# isopentenyl-diphosphate Delta-isomerase (IDI1) in Macaca fascicularis

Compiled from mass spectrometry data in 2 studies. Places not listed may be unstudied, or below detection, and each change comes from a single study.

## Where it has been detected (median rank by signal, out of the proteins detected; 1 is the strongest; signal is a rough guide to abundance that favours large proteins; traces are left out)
spinal cord | rank 2600 of 5200 (1 study)
cerebral cortex | rank 2800 of 5300 (1 study)

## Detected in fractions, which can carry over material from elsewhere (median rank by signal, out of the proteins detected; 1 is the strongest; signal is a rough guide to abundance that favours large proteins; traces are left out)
cerebral cortex, synaptosomes | rank 2100 of 7900 (1 study)